**Effect of ATG13 deletion on the Saccharomyces cerevisiae proteome under nitrogen starvation**

Yeast of the W303 background lacking ATG13 was compared with wild type after both were starved of nitrogen. During nitrogen starvation, Atg13 is required to activate the Atg1 kinase complex and induce bulk autophagy, which recycles cytoplasm, including ribosomes, in the vacuole. Without autophagy, cells recycle fewer amino acids to build new starvation-induced proteins. Proteins were quantified from the non-phosphorylated peptides left after phosphopeptide enrichment.

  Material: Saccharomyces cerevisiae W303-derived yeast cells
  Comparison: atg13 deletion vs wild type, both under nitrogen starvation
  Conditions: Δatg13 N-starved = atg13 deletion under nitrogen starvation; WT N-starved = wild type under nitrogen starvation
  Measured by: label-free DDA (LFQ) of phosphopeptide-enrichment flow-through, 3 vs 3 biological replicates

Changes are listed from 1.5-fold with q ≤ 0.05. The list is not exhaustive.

Of 3271 proteins tested, 61 were higher and 261 lower in “Δatg13 N-starved” than in “WT N-starved”.

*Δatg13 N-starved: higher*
gene_name	fold_change	consistent_replicates	q
ATG8	2.6×	3/3	0.002
RPP1A	2.4×	3/3	0.01
LEE1	2.2×	3/3	0.003
RPL42B/RPL42A	2.1×	3/3	0.003
SUA5	2.1×	3/3	0.005
DPB2	2.1×	3/3	0.01
UGA4	1.9×	3/3	0.0002
RPS23B/RPS23A	1.9×	3/3	0.007
YPT1	1.9×	3/3	0.0007
ARL3	1.9×	3/3	0.02
HEF3	1.9×	3/3	0.002
TRM1	1.8×	3/3	0.0002
MAK31	1.8×	3/3	0.004
RPS29A	1.8×	3/3	0.02
SRO9	1.8×	3/3	0.0003
SPE4	1.8×	3/3	0.01
CWC2	1.7×	3/3	0.001
RPS9A	1.7×	3/3	0.006
TAT1	1.7×	3/3	0.03
YLR460C	1.7×	3/3	0.002
ALR1	1.7×	3/3	0.03
RPL14B/RPL14A	1.7×	3/3	0.003
MRPL49	1.7×	3/3	0.002
RPL43B/RPL43A	1.7×	3/3	0.01
ERG4	1.7×	3/3	0.0008
RIM2	1.7×	3/3	0.006
RPS25A/RPS25B	1.6×	3/3	0.01
RPL8A	1.6×	3/3	0.007
RNR1	1.6×	3/3	0.001
RPL2B/RPL2A	1.6×	3/3	0.009
RSM26	1.6×	3/3	0.0009
MRP13	1.6×	3/3	0.002
TRM7	1.6×	3/3	0.001
ATG3	1.6×	3/3	0.04
RPS15	1.6×	3/3	0.002
SHE2	1.6×	3/3	0.0007
RPL25	1.6×	3/3	0.01
GCG1	1.6×	3/3	0.03
SRP40	1.6×	3/3	0.007
JIP5	1.6×	3/3	0.03
NOP7	1.6×	3/3	0.001
YML082W	1.5×	3/3	0.01
POL31	1.5×	3/3	0.03
REI1	1.5×	3/3	0.003
ISC1	1.5×	3/3	0.002
GRX4	1.5×	3/3	0.005
RPL3	1.5×	3/3	0.01
SNU13	1.5×	3/3	0.004
RPS12	1.5×	3/3	0.001
MSW1	1.5×	3/3	0.02
SEC4	1.5×	3/3	0.0006
MRPL31	1.5×	3/3	0.02
SMY2	1.5×	3/3	0.02
YEF3	1.5×	3/3	0.002
PRT1	1.5×	3/3	0.0006
FSH1	1.5×	3/3	0.002
RPS4B/RPS4A	1.5×	3/3	0.002
MRPL35	1.5×	3/3	0.002
SRP21	1.5×	3/3	0.007
RPL4B	1.5×	3/3	0.002
RPS7A	1.5×	3/3	0.04

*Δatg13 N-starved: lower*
gene_name	fold_change	consistent_replicates	q
PDC6	29×	3/3	0.0005
AGX1	23×	2/2	0.006
POT1	12×	3/3	2e-05
ICL1	8.3×	3/3	7e-05
MLS1	6.5×	3/3	1e-05
ASP3-1/ASP3-4/ASP3-3/…	6×	3/3	5e-05
YDR262W	4.8×	2/2	0.0009
NDE2	4.8×	3/3	0.0005
NQM1	4.8×	3/3	1e-05
HBT1	4.5×	3/3	4e-05
YKL100C	4.5×	3/3	0.02
CAT2	4.4×	3/3	2e-05
HSP26	4×	3/3	2e-05
ACB1	3.9×	3/3	0.0003
ECM38	3.8×	3/3	7e-05
YBR062C	3.8×	3/3	6e-05
SIC1	3.6×	3/3	0.0001
GRX1	3.6×	3/3	9e-05
YDL199C	3.6×	3/3	0.009
NPC2	3.5×	3/3	7e-05
ADR1	3.5×	2/2	0.03
HXT5	3.4×	3/3	2e-05
YPR127W	3.4×	3/3	2e-05
GDH2	3.3×	3/3	1e-05
YHR138C	3.3×	3/3	0.001
YIL055C	3.3×	3/3	0.0003
RTN2	3.3×	3/3	2e-05
PBI2	3.3×	3/3	0.0005
YGR201C	3.2×	3/3	0.0004
TRM13	3.2×	3/3	0.009
HSP12	3.2×	3/3	0.0003
CCW14	3.2×	3/3	0.0003
DIP5	3.1×	3/3	0.0005
SNZ1	3×	3/3	7e-05
SRX1	3×	3/3	0.0001
SKN1	2.8×	3/3	0.0002
YMR090W	2.8×	3/3	2e-05
PIG2	2.8×	3/3	0.0001
YNL194C	2.7×	3/3	0.0001
TRX2	2.6×	3/3	6e-05
MDH2	2.5×	3/3	0.0003
PUT1	2.5×	3/3	7e-05
UIP4	2.5×	3/3	0.0001
BRE2	2.5×	3/3	0.003
PAI3	2.5×	2/2	0.002
CRH1	2.5×	3/3	7e-05
YDR461C-A	2.4×	3/3	0.0009
PNS1	2.4×	3/3	0.006
VBA1	2.4×	3/3	0.0001
SNO1	2.4×	3/3	0.0002
ARA2	2.4×	3/3	0.04
YHI9	2.4×	3/3	4e-05
RBL2	2.4×	3/3	0.0003
SOL4	2.4×	3/3	0.0005
PRB1	2.3×	3/3	0.0001
YBR085C-A	2.3×	3/3	0.007
OM45	2.3×	3/3	5e-05
SRY1	2.3×	3/3	0.0007
GTO1	2.3×	3/3	0.001
YER079W	2.3×	3/3	0.0005
DCS2	2.2×	3/3	0.001
CTS1	2.2×	3/3	0.0003
COX19	2.2×	3/3	0.0003
EPS1	2.2×	3/3	0.0003
ECM4	2.2×	3/3	0.003
COS5/COS4/COS3/…	2.2×	3/3	0.0002
YNL195C	2.2×	3/3	0.003
RTC3	2.1×	3/3	0.001
URA10	2.1×	3/3	0.0005
HSP31	2.1×	3/3	0.0003
AAD16	2.1×	3/3	0.001
GUT2	2.1×	3/3	6e-05
QDR3	2.1×	3/3	0.002
TMA17	2.1×	3/3	0.0009
SPS19	2.1×	3/3	0.002
EIS1	2.1×	3/3	0.0002
YPD1	2.1×	3/3	0.01
FAR3	2.1×	3/3	0.03
COX12	2.1×	3/3	0.0006
UBP5	2.1×	3/3	0.0003
GDB1	2.1×	3/3	7e-05
TKL2	2×	2/2	0.001
YGP1	2×	3/3	0.004
RIB1	2×	3/3	0.0004
DAL5	2×	3/3	0.0002
PKP1	2×	3/3	0.0003
TMT1	2×	3/3	0.004
DBP1	2×	3/3	0.0006
TOS7	2×	3/3	8e-05
VHC1	2×	2/2	0.003
NCE103	2×	3/3	0.02
YNL115C	2×	3/3	0.0001
DSE4	2×	3/3	0.0006
MPS3	2×	3/3	0.002
ALD3	2×	3/3	0.0002
TSA2	2×	3/3	0.003
SLM4	2×	3/3	0.0004
EMP46	1.9×	3/3	0.001
ARO10	1.9×	3/3	0.006
ALD2	1.9×	3/3	0.001
SDH8	1.9×	3/3	0.0003
SCW4	1.9×	3/3	0.0001
PST1	1.9×	3/3	0.004
LDO45	1.9×	2/2	0.01
YDL057W	1.9×	2/2	0.03
ECM21	1.9×	3/3	0.0002
ATG42	1.9×	3/3	0.0001
PGD1	1.9×	3/3	0.002
SSE2	1.9×	3/3	0.0007
ISU1	1.9×	3/3	0.001
SSA4	1.9×	3/3	0.001
YHR097C	1.9×	3/3	0.0003
POM33	1.9×	3/3	0.004
SKN7	1.9×	3/3	0.001
YLR257W	1.8×	3/3	0.0005
YLR173W	1.8×	2/2	0.007
MSC3	1.8×	3/3	0.002
HSP42	1.8×	3/3	0.003
YLR001C	1.8×	3/3	0.001
SPP41	1.8×	3/3	0.005
IRA1	1.8×	3/3	0.001
BEM4	1.8×	3/3	0.002
YNR034W-A	1.8×	3/3	0.0003
GLG1	1.8×	3/3	0.003
YHR202W	1.8×	3/3	0.0007
MSC1	1.8×	3/3	0.002
GCV3	1.8×	3/3	0.01
CTT1	1.8×	3/3	0.0002
FUB1	1.8×	3/3	0.0009
MEP2	1.8×	3/3	0.003
NNR2	1.8×	3/3	0.0006
SOK1	1.8×	3/3	0.002
PCL7	1.8×	3/3	0.0006
ATG33	1.8×	3/3	0.0006
FUN19	1.8×	3/3	0.02
FPR1	1.8×	3/3	0.0002
BDH2	1.8×	3/3	0.002
YDR239C	1.8×	3/3	0.002
YOR289W	1.8×	3/3	0.002
COX1/AI3/AI1/…	1.8×	3/3	0.0007
PET10	1.8×	3/3	0.0002
HIS5	1.8×	3/3	0.0004
YCL012C	1.8×	3/3	0.003
ADI1	1.7×	3/3	0.002
PDR12	1.7×	3/3	0.0003
FAA2	1.7×	3/3	0.002
DUR3	1.7×	3/3	0.002
COX13	1.7×	3/3	0.001
TFS1	1.7×	3/3	0.02
COX6	1.7×	3/3	0.0002
YAT2	1.7×	3/3	0.001
ERG3	1.7×	3/3	0.004
HSP104	1.7×	3/3	0.0002
ZTA1	1.7×	3/3	0.001
BNA1	1.7×	3/3	0.003
MET16	1.7×	3/3	0.002
GCV1	1.7×	3/3	0.0007
YNL208W	1.7×	3/3	0.004
VID28	1.7×	3/3	0.004
CAR2	1.7×	3/3	0.01
COA4	1.7×	3/3	0.007
OKP1	1.7×	3/3	0.005
RNY1	1.7×	3/3	0.003
MUM2	1.7×	3/3	0.02
RAD4	1.7×	3/3	0.02
RTK1	1.7×	3/3	0.005
RIB5	1.7×	3/3	0.01
ISU2	1.7×	2/2	0.04
GRX2	1.7×	3/3	0.0003
PHO8	1.7×	3/3	0.0003
GPA2	1.7×	3/3	0.0006
COX5A	1.7×	3/3	0.004
GPC1	1.7×	3/3	0.0006
AIM41	1.7×	3/3	0.001
SET3	1.7×	3/3	0.003
RCF2	1.7×	3/3	0.03
FZO1	1.7×	3/3	0.005
YSA1	1.6×	3/3	0.002
ERG25	1.6×	3/3	0.006
LEU1	1.6×	3/3	0.001
YGR126W	1.6×	3/3	0.02
MAE1	1.6×	3/3	0.001
ATP15	1.6×	3/3	0.0005
WAR1	1.6×	3/3	0.04
GDH3	1.6×	3/3	0.001
RTG3	1.6×	3/3	0.02
GLC3	1.6×	3/3	0.002
OAC1	1.6×	3/3	0.0005
UGA2	1.6×	3/3	0.003
GSC2	1.6×	3/3	0.001
TMC1	1.6×	3/3	0.02
MET5	1.6×	3/3	0.001
TLG1	1.6×	3/3	0.004
VPS51	1.6×	3/3	0.01
UGA3	1.6×	3/3	0.02
TRR2	1.6×	3/3	0.001
DAM1	1.6×	2/2	0.04
KRE2	1.6×	3/3	0.002
NCB2	1.6×	3/3	0.04
VCX1	1.6×	3/3	0.002
FYV6	1.6×	3/3	0.008
DGA1	1.6×	3/3	0.001
SER33	1.6×	3/3	0.002
KTR1	1.6×	3/3	0.005
TRX3	1.6×	3/3	0.0009
UTH1	1.6×	3/3	0.0006
NCE102	1.6×	3/3	0.005
APA2	1.6×	3/3	0.002
ECI1	1.6×	2/2	0.02
YPR010C-A	1.6×	3/3	0.003
CCC1	1.6×	3/3	0.002
PIB1	1.6×	3/3	0.007
SKG1	1.6×	3/3	0.002
YGR130C	1.6×	3/3	0.0006
YBL086C	1.6×	3/3	0.02
MLC1	1.6×	3/3	0.0009
ALD4	1.6×	3/3	0.0006
SNT1	1.6×	3/3	0.04
UBC5	1.6×	3/3	0.01
ATP17	1.6×	3/3	0.04
GID7	1.6×	3/3	0.003
YJL016W	1.5×	3/3	0.003
FAB1	1.5×	3/3	0.03
GLC8	1.5×	3/3	0.0008
ENV7	1.5×	3/3	0.01
MDM35	1.5×	3/3	0.004
ENA1/ENA5/ENA2	1.5×	3/3	0.01
VHS2	1.5×	3/3	0.01
MET2	1.5×	3/3	0.02
VID30	1.5×	3/3	0.002
HMX1	1.5×	3/3	0.004
VTI1	1.5×	3/3	0.002
STB3	1.5×	3/3	0.02
FLC2	1.5×	3/3	0.0009
LSP1	1.5×	3/3	0.0006
GPM2	1.5×	3/3	0.002
QCR10	1.5×	3/3	0.0005
DAP2	1.5×	3/3	0.002
DSD1	1.5×	3/3	0.001
MED11	1.5×	3/3	0.04
MET10	1.5×	3/3	0.001
SSO1	1.5×	3/3	0.02
ARG7	1.5×	3/3	0.0008
EXG1	1.5×	3/3	0.003
FMP27	1.5×	3/3	0.03
PHO2	1.5×	3/3	0.006
DAL80	1.5×	3/3	0.05
GIS2	1.5×	3/3	0.02
AIM14	1.5×	3/3	0.04
CMK1	1.5×	3/3	0.0009
APE1	1.5×	3/3	0.001
SMT3	1.5×	3/3	0.004
COX2	1.5×	3/3	0.009
ALT1	1.5×	3/3	0.02
ERG5	1.5×	3/3	0.002

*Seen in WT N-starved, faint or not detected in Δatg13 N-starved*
gene	replicates_detected
IDP2	3/3
PMA2	3/3
GRX6	3/3
SSA3	3/3
GRE1	3/3
ATG13	3/3

Ribosomal proteins and the autophagy marker Atg8 are higher in the mutant, consistent with blocked delivery of cytoplasm to the vacuole. Glyoxylate-cycle and peroxisomal fatty acid oxidation enzymes (ICL1, MLS1, POT1, CAT2) and several stress proteins are lower. This fits a reduced capacity to synthesize starvation-induced proteins when autophagy is blocked.